# Glycine max LOC100807341 – Actin

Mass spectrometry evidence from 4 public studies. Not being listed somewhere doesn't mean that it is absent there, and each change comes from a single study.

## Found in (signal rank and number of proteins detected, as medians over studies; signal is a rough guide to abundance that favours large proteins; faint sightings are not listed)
- root | #32 of 5500 (1 study)
- alternative protein food | #660 of 4300 (1 study)
- radicle | #580 of 3100 (1 study)
- seed | #1400 of 3500 (1 study)